# St6gal1 (Beta-galactoside alpha-2,6-sialyltransferase 1) in Mus musculus

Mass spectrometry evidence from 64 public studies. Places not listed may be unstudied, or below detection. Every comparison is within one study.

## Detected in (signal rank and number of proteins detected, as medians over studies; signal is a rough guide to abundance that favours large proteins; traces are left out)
sperm | #1200 of 4200 (1 study)
colon epithelium (Mus musculus with Citrobacter rodentium) | #1500 of 6300 (1 study)
Th17 cells | #1700 of 6000 (1 study)
hepatocytes | #2500 of 7100 (2 studies, 1700 to 3300)
colon epithelial cells | #2400 of 6800 (3 studies, 2000 to 2500)
distal colon | #2400 of 6000 (1 study)
pancreatic islets | #2700 of 7200 (4 studies, 2600 to 2900)
proximal colon | #2600 of 5900 (1 study)
T cells | #3100 of 7400 (1 study)
intestinal epithelial cells | #3500 of 7300 (1 study)
lymph node T cells | #3500 of 7000 (1 study)
liver | #3600 of 6400 (28 studies, middle half 3300 to 4200)
colon | #4900 of 9400 (2 studies, 3500 to 6300)
spleen | #4700 of 8300 (3 studies, 2000 to 5400)
B cells | #4000 of 6000 (1 study)
ileum | #4100 of 6100 (1 study)
CD8+ T cells | #4600 of 7700 (1 study)
Th2 cells | #4500 of 7200 (2 studies, 4400 to 4600)
podocytes | #5000 of 7400 (1 study)
large intestine | #5000 of 7300 (1 study)
glomeruli | #5800 of 9700 (1 study)
Hepa 1-6 cells | #5400 of 7800 (1 study)
kidney | #6300 of 11000 (1 study)

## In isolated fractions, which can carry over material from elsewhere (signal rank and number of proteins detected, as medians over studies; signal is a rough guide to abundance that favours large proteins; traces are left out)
reprogrammed hepatocytes, culture medium | #180 of 1700 (1 study)
8661 pancreatic cancer cells, culture medium | #240 of 2600 (1 study)
pancreatic cancer cells, culture medium | #700 of 2800 (1 study)

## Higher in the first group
activated vs naive, in primary B cells from mouse lymph nodes: 1.5× (n=3)
LPS and IL-4 (24 h) vs naive, in CD19+ B cells sorted from lymph nodes of adult C57BL/6 mice: 2.1× (n=3)
TLR9 ligand added vs none, in wild-type B cells stimulated with anti-IgM and anti-CD40, in splenic CD23+ B cells from mice, purified and stimulated in vitro: 1.6× (n=4)
TLR9 ligand added vs none, in Rock1 knockout B cells stimulated with anti-IgM and anti-CD40, in splenic CD23+ B cells from mice, purified and stimulated in vitro: 1.7× (n=4)
anti-CD40 + IL-4 (40 h) vs naive, in B cells purified from lymph nodes of adult C57BL/6 mice: 3.3× (n=3)
anti-IgM + anti-CD40 + IL-4 (40 h) vs naive, in B cells purified from lymph nodes of adult C57BL/6 mice: 1.7× (n=3)
anti-IgM + IL-4 (40 h) vs naive, in B cells purified from lymph nodes of adult C57BL/6 mice: 2× (n=3)
CRM12 C. rodentium-attached cells (6 dpi) vs uninfected, in EpCAM+ colonic epithelial cells sorted from distal colon of C57BL/6 mice: 1.3× (n=3)
C. rodentium-attached vs non-attached cells, wild-type infection at 6 dpi, in EpCAM+ colonic epithelial cells sorted from distal colon of C57BL/6 mice: 2.1× (n=3)
C. rodentium-attached vs non-attached cells, CRM12 infection at 6 dpi, in EpCAM+ colonic epithelial cells sorted from distal colon of C57BL/6 mice: 2× (n=3)
DEN-induced tumor vs saline-treated liver, in mitochondria isolated from liver of adult C3H/HeJ mice: 6.7× (n=8)
DEN-induced tumor vs nontumor tissue of DEN-treated mice, in mitochondria isolated from liver of adult C3H/HeJ mice: 5.1× (n=9)
CCl4 vs olive oil control, in liver of male C57BL/6 mice: 1.6× (n=3)
4 weeks vs 1 week of age, in spleen of C57BL/6J mice: quantified only in 4 weeks (n=10)
hypoxia vs normoxia, wild type, in murine T cells: 1.6× (n=4)

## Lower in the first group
trametinib plus nintedanib (3 days) vs untreated, in secreted proteins in concentrated culture supernatant of mouse 9091 pancreatic cancer cells: 1.9× (n=3)
trametinib plus nintedanib (7 days) vs untreated, in secreted proteins in concentrated culture supernatant of mouse 9091 pancreatic cancer cells: 11× (n=3)
anti-CD40 (40 h) vs naive, in B cells purified from lymph nodes of adult C57BL/6 mice: 2× (n=3)
anti-IgM (40 h) vs naive, in B cells purified from lymph nodes of adult C57BL/6 mice: 12× (n=3)
anti-IgM + anti-CD40 (40 h) vs naive, in B cells purified from lymph nodes of adult C57BL/6 mice: 5.4× (n=3)
CD3/CD28 activation for 48 h vs non-stimulated, empty vector, in primary CD4+ T cells from mice transduced with an empty vector: 1.6× (n=4)
SGC-0946 vs DMSO, in mouse CD8 T cells activated and expanded in culture for 8 days: 3.1× (n=4)
CD3/CD28 stimulation for 48 h vs not stimulated, Foxk1 knockout, in CD8+ T cells from wild-type mice: 1.8× (n=4)
Usp30 knockout vs wild type, IL-2 maintained, in in vitro activated cytotoxic T lymphocytes from mouse, maintained in IL-2: 4.9× (n=4)
Usp30 knockout vs wild type, both restimulated with anti-CD3 for 4.5 h, in in vitro activated cytotoxic T lymphocytes from mouse, maintained in IL-2: 3.2× (n=4)
Usp30 knockout vs wild type, both restimulated with anti-CD3 for 4.5 h plus cycloheximide, in in vitro activated cytotoxic T lymphocytes from mouse, maintained in IL-2: 3.7× (n=4)
NPLC0393 vs no NPLC0393, both with CCl4, in liver of male C57BL/6 mice: 1.4× (n=3)
4 weeks vs 1 week of age, in liver of C57BL/6J mice: 2.3× (n=10)
liver-specific Lonp1 knockout vs wild type, in liver of mice: 2.2× (n=3)
cold (5 °C) vs thermoneutral (30 °C), 3 weeks, in liver of male C57BL/6J mice: 1.6× (n=8)
BB94 vs DMSO, in conditioned medium of cultured pancreatic cancer cells derived from KPCP mouse tumors: 1.6× (n=3)
beta-cell Vps41 knockout vs floxed control, in pancreatic islets of female mice: 1.7× (n=3)
14-week-old vs 4-week-old females, in sciatic nerve of C57BL/6J mice: 2.5× (n=3)

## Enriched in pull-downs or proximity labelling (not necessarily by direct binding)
LysoTag (L+) lysosome IP vs control (L-) IP, in lysosome immunoprecipitates from liver of adult mice: 79× (n=3)
TMEM192-3xHA anti-HA LysoIP vs untagged background, cells expressing human APOE3, in anti-HA lysosome immunoprecipitates from mouse Neuro-2a neuroblastoma cells: 2600× (n=3)